# Mus musculus Lmf1 (Lipase maturation factor 1)

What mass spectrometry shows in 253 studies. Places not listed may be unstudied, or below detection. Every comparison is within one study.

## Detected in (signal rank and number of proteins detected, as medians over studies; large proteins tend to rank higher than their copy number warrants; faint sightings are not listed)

round spermatids  #730 of 6100 (2 studies, 180 to 1300)
bEnd.3 cells  #1200 of 5600 (1 study)
pancreas  #1400 of 7400 (2 studies, 1000 to 1800)
tenocytes  #1300 of 6200 (1 study)
Paneth cells (Mus musculus with Salmonella enterica)  #1400 of 4600 (1 study)
Paneth cells  #1400 of 4600 (1 study)
hepatocytes  #1500 of 4900 (4 studies, 990 to 2200)
brown adipose tissue  #1500 of 4600 (7 studies, 1300 to 3300)
aorta  #1500 of 4600 (2 studies, 900 to 2100)
bone marrow inflammatory monocytes  #1800 of 6700 (1 study)
neural retina  #1800 of 6200 (2 studies, 1200 to 2300)
submandibular gland  #1500 of 3900 (1 study)
gonadal adipose tissue  #2000 of 6400 (1 study)
T-cell blasts  #1600 of 4100 (1 study)
liver  #1900 of 5200 (68 studies, middle half 1500 to 2300)
kidney tubules  #2100 of 6100 (2 studies, 2000 to 2100)
Neuro-2a cells  #2200 of 6900 (3 studies, 1700 to 2900)
visceral adipose tissue  #2600 of 8700 (1 study)
hepatoma cells  #2600 of 8600 (1 study)
subcutaneous adipose tissue  #2600 of 8700 (1 study)
adipose tissue  #2300 of 6500 (1 study)
proximal colon  #2300 of 5900 (1 study)
liver-recruited macrophages  #2000 of 4600 (1 study)
kidney glomerulus  #2800 of 8800 (1 study)
bone marrow-derived dendritic cells (Mus musculus with Murine coronavirus)  #1500 of 2600 (1 study)
small intestine epithelium  #2100 of 4900 (1 study)
peritoneal macrophages  #2500 of 6800 (1 study)
cortical neurons  #2500 of 6500 (2 studies, 220 to 4700)
primary hepatocytes  #2200 of 4900 (2 studies, 1200 to 3100)
fibroblasts  #2800 of 7900 (1 study)
glomeruli  #3100 of 9700 (1 study)
dorsal root ganglion  #3000 of 8800 (2 studies, 3000 to 3100)
subcutaneous white adipose tissue  #2500 of 6100 (3 studies, 2000 to 2700)
NSC-34 cells  #2600 of 6300 (1 study)
cultured microglia  #2800 of 7000 (1 study)
epididymal white adipose tissue  #2800 of 6700 (2 studies, 2100 to 3400)
right ventricle  #2300 of 4800 (2 studies, 2000 to 2600)
pancreatic islets  #2600 of 5900 (5 studies, 1700 to 3400)
testis  #2800 of 6600 (6 studies, 1500 to 7200)
large intestine  #2900 of 7300 (1 study)
bone marrow-derived dendritic cells  #1700 of 2600 (1 study)
left ventricle  #2400 of 4800 (3 studies, 1900 to 2900)
lymph node fibroblastic reticular cells  #1800 of 2800 (1 study)
spinal cord macrophages  #3200 of 8400 (1 study)
spinal cord stem cell cultures  #2500 of 4900 (1 study)
heart  #2500 of 4900 (12 studies, middle half 2200 to 3000)
cardiomyocytes  #2700 of 5800 (2 studies, 2600 to 2800)
cancer-associated fibroblasts  #2600 of 5500 (1 study)
full-grown oocytes  #2300 of 4200 (1 study)
kidney  #2800 of 6000 (13 studies, middle half 2400 to 3800)
distal colon  #2800 of 6000 (1 study)
stomach  #3200 of 7700 (3 studies, 2900 to 4300)
ileum  #2900 of 6100 (1 study)
muscle stem cells  #2900 of 5900 (2 studies, 2400 to 3300)
sublingual gland  #2400 of 3900 (1 study)
cerebellum  #3100 of 6500 (2 studies, 3000 to 3200)
mini-oocytes  #3000 of 6000 (1 study)
quadriceps muscle  #2400 of 4000 (1 study)
fetal liver HSPCs  #2200 of 3300 (1 study)
cortex  #3200 of 6700 (1 study)
small intestine  #3200 of 6900 (1 study)
podocytes  #2900 of 5500 (2 studies, 2400 to 3400)
cytotoxic T cells  #3200 of 6800 (2 studies, 3200 to 3300)
naive CD4+ T cells  #2600 of 4500 (1 study)
granulosa cells  #2200 of 3200 (1 study)
IMG microglial cells  #3600 of 7700 (2 studies, 2600 to 4500)
gastric epithelial cells  #2700 of 4400 (1 study)
jejunum  #3600 of 7600 (2 studies, 2200 to 4900)
induced regulatory T cells  #2500 of 3800 (1 study)
N9 microglia  #3300 of 6300 (1 study)
microglia  #3200 of 6100 (8 studies, middle half 2200 to 3600)
intestinal epithelial cells  #3500 of 7300 (1 study)
cerebral cortex  #3500 of 7200 (3 studies, 3200 to 5700)
natural killer cells  #2800 of 4600 (1 study)
liver endothelial cells  #2700 of 4100 (1 study)
sciatic nerve  #3500 of 7000 (3 studies, 2700 to 3600)
heart left ventricle  #3000 of 5000 (1 study)
astrocytes  #3500 of 6800 (2 studies, 3200 to 3800)
forebrain excitatory neurons  #2900 of 4700 (1 study)
splenic red pulp macrophages  #3400 of 6400 (1 study)
soleus muscle  #2900 of 4600 (2 studies, 2400 to 3400)
marginal zone B cells  #3000 of 4900 (1 study)
splenic marginal zone B cells  #3000 of 4900 (1 study)
spleen  #3900 of 8100 (5 studies, 2300 to 4800)
activated CD4+ T cells  #3000 of 4600 (2 studies, 2700 to 3200)
MH22a cells  #3500 of 6300 (1 study)
ovary  #3600 of 6900 (2 studies, 3100 to 4200)
brain  #3800 of 7400 (5 studies, 3300 to 5400)
brain endothelial cells  #3800 of 7200 (1 study)
J774A.1 cells  #3500 of 5900 (1 study)
T cells  #3900 of 7400 (1 study)
glomerulus  #3900 of 7200 (2 studies, 3300 to 4500)
hippocampus  #3900 of 7300 (5 studies, 2700 to 4600)
lung adenocarcinoma cells  #3400 of 5500 (1 study)
MIN6 cells  #4200 of 8300 (1 study)
lung  #4200 of 8200 (6 studies, 2400 to 4800)
colon epithelial cells  #3600 of 5800 (2 studies, 2600 to 4600)
bone marrow  #3700 of 6200 (1 study)
pancreatic epithelial cells  #3500 of 5400 (1 study)
lung fibroblasts  #4000 of 7100 (1 study)
thoracic aorta  #4200 of 7900 (1 study)
lung tumor  #3600 of 5500 (1 study)
intestine  #4300 of 8000 (1 study)
CD4+ T cells  #4000 of 7100 (3 studies, 2400 to 4500)
bone marrow-derived macrophages  #3800 of 6400 (4 studies, 2800 to 5100)
pluripotent stem cells  #4000 of 7000 (1 study)
embryonic fibroblasts  #4400 of 8200 (5 studies, 3000 to 5500)
liver sinusoidal endothelial cells  #3900 of 6500 (1 study)
BV-2 cells  #4400 of 8100 (1 study)
Th2 cells  #4100 of 7200 (2 studies, 3600 to 4700)
colon  #4600 of 8800 (3 studies, 3800 to 6000)
B16 cells  #3700 of 5600 (1 study)
hypothalamus  #4000 of 6600 (2 studies, 4000 to 4100)
pancreatic cancer cells  #4300 of 7100 (1 study)
activated B cells  #4500 of 7800 (2 studies, 4300 to 4600)
LLC cells  #3700 of 5500 (1 study)
forebrain  #4500 of 7600 (1 study)
cortical astrocytes  #4200 of 6500 (1 study)
NIH-3T3 cells  #4300 of 6800 (2 studies, 4100 to 4500)
CD8 T cells  #4300 of 6800 (4 studies, 3800 to 4400)
gonadal white adipocytes  #4900 of 7600 (1 study)
hippocampal neurons  #5000 of 8000 (1 study)
ML-1 cells  #4900 of 7000 (1 study)
retina  #5100 of 7500 (2 studies, 4900 to 5400)
thalamus  #5900 of 8800 (1 study)
primary neurons  #6100 of 9200 (1 study)

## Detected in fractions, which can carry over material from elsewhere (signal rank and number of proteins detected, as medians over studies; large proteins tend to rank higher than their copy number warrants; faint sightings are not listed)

brain, nucleus  #180 of 3100 (1 study)
liver, nucleus  #190 of 2800 (1 study)
B16-F10 cells, protein aggregates  #150 of 1400 (1 study)
liver, pericentric heterochromatin  #220 of 2100 (1 study)
brain, pericentric heterochromatin  #280 of 2800 (1 study)
adipocytes, extracellular vesicles  #440 of 1800 (1 study)
liver, mitochondria  #760 of 2700 (1 study)
liver, cytoplasm  #1300 of 6600 (1 study)
bone marrow, membranes  #2000 of 8900 (1 study)

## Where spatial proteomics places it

endoplasmic reticulum and golgi apparatus  E14TG2a cells

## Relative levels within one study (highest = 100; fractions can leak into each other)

liver 100, kidney 44, brain 29
microglia 100, cultured microglia 48, BV-2 cells 14
liver 100, kidney 43, brain 39
gonadal adipose tissue 100, liver 82, lung 78, subcutaneous white adipose tissue 68, down to heart 31
dorsal root ganglion 100, sciatic nerve 72, dorsal spinal cord 63, paw skin 27
fractions of neural stem cells: whole 100, nucleus 57, cytosol 35
fractions of 4T1 cells: motile vesicles 100, 2800 g pellet 81, blebbisomes 47, large extracellular vesicles 24, down to small extracellular vesicles 6

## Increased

primary B cells from mouse lymph nodes | MYCi361 vs untreated, both activated | 2.4× (n=3)
cytoplasmic fraction of bone marrow cells from INR leukemic mice co-cultured with bone marrow endothelial cells | Compound 27 Elovl1 inhibitor (5 days) vs vehicle | 1.6× (n=3)
mouse embryonic fibroblasts and early iPSC colonies during reprogramming with Yamanaka factors | CYLD-deficient vs wild-type, day 4 of reprogramming | 1.8× (n=3)
epiblast-like cells differentiated for 48 h from mouse J1 embryonic stem cells vs naive mouse J1 embryonic stem cells cultured in 2i/LIF | epiblast-like cells (48 h differentiation) vs naive embryonic stem cells, both wild type | 2.1× (n=3)
kidney of 21-month-old male C57BL/6J mice | young plasma sEV injection vs PBS injection | 1.6× (n=4)
kidney of C57BL/6J mice | 4 weeks vs 1 week of age | 1.7× (n=10)
liver of male C57BL/6 mice | NPLC0393 vs no NPLC0393, both with CCl4 | 1.5× (n=3)
peptidisc membrane protein library from liver of mice | high-fat diet with ethanol in drinking water vs untreated | 2.1× (n=3)
cytoplasmic fraction of livers from 3-month-old C57BL/6 mice | hepatocyte-specific Atg7 knockout vs control | 1.6×
cytoplasmic fraction of livers from 3-month-old C57BL/6 mice | hepatocyte Atg7 knockout with p62 T352A vs control | 1.6×
spleen of C57BL/6J mice | 4 weeks vs 1 week of age | 1.9× (n=10)
murine T cells | hypoxia vs normoxia, wild type | 1.8× (n=4)

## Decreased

adipocyte-derived extracellular vesicles from epididymal white adipose tissue of male C57BL/6J mice, isolated by ultracentrifugation | obese vs lean mice, ultracentrifugation-isolated AdEVs | 2.3× (n=4)
adipocyte-derived extracellular vesicles from epididymal white adipose tissue of male C57BL/6J mice, isolated by size-exclusion chromatography | obese vs lean mice, SEC-isolated AdEVs | 3.5× (n=4)
primary B cells from mouse lymph nodes | activated vs naive | 2.1× (n=3)
B cells purified from lymph nodes of adult C57BL/6 mice | anti-CD40 + IL-4 (40 h) vs naive | 1.9× (n=3)
B cells purified from lymph nodes of adult C57BL/6 mice | anti-IgM (40 h) vs naive | 3.3× (n=3)
B cells purified from lymph nodes of adult C57BL/6 mice | anti-IgM + anti-CD40 + IL-4 (40 h) vs naive | 2.7× (n=3)
B cells purified from lymph nodes of adult C57BL/6 mice | anti-IgM + IL-4 (40 h) vs naive | 2.5× (n=3)
CD8+ T cells from wild-type mice | CD3/CD28 stimulation for 48 h vs not stimulated, Foxk1 knockout | 1.9× (n=4)
mouse embryonic fibroblasts and early iPSC colonies during reprogramming with Yamanaka factors | day 3 vs day 0 of reprogramming, CYLD-deficient | 1.6× (n=3)
heart tissue of mice | heterozygous Chchd10 mutant knock-in vs wild type | 1.6× (n=4)
kidney of adult male C57BL/6 mice | sepsis-associated acute kidney injury vs sepsis without kidney injury, both 24 h after LPS | 1.7× (n=6)
liver of male C57BL/6 mice | CCl4 vs olive oil control | 1.7× (n=3)
liver of mice | liver-specific Lonp1 knockout vs wild type | 2.6× (n=3)
quiescent primary lung fibroblasts from mice, grown to confluence in culture | 32 °C vs 37 °C, both in 350 mOsm/l medium | 1.4× (n=2)
cultured primary mouse mast cells | IL-4 and IL-33 vs untreated | 1.6× (n=4)
oocytes isolated from mouse ovaries | postnatal day 10 vs day 5 | 2.1× (n=6)
sciatic nerve of C57BL/6J mice | 14-week-old vs 4-week-old females | 1.6× (n=3)
visceral white adipose tissue of adult male C57BL/6 mice | high-fat diet vs control diet | 2× (n=6)

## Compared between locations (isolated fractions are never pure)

extracellular vesicles from mouse 4T1 breast cancer cells | MoVes vs small EVs | 18× higher (n=3)
extracellular vesicles from mouse 4T1 breast cancer cells | MoVes vs large EVs | 3.6× higher (n=3)
Mus musculus | brain capillary fraction vs whole brain lysate | 2.6× higher (n=4)
Mus musculus | dorsal spinal cord vs dorsal root ganglia | 1.5× lower (n=6)
Mus musculus | kidney vs brain | 1.5× higher (n=2)
Mus musculus nuclear extract | kidney vs liver, ZT4 | 4.6× lower (n=3)
Mus musculus nuclear extract | kidney vs liver, ZT7 | 4.4× lower (n=3)
Mus musculus | liver vs brain | 3.4× higher (n=2)
Mus musculus | liver vs brain | 2.5× higher (n=2)
Mus musculus nuclear extract | lung vs liver, ZT7 | 3.3× lower (n=3)
Mus musculus | mesangial cells vs endothelial cells | 1.7× higher (n=5)
mouse neural stem cells | nucleus vs whole cell input | 1.6× lower (n=4)
Mus musculus | podocytes vs endothelial cells | 1.8× higher (n=5)
Mus musculus T-cell blasts | TIS vs parental cell lysate | quantified only in CD4 T cells (n=3)
Mus musculus T-cell blasts | exosomes vs parental cell lysate | quantified only in CD8 T cells (n=3)

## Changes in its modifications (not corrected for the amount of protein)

S14 phosphorylation (Q3U3R4): quiescent primary lung fibroblasts from mice, grown to confluence in culture | 32 °C vs 37 °C, both in 350 mOsm/l medium | 4.4× lower (n=2)
S26 phosphorylation (Q3U3R4): ULK1/ULK2 double knockout mouse embryonic fibroblasts | HBSS starvation (1 h) vs fed DMEM, in ULK1-re-expressing cells | 1.5× higher (n=5)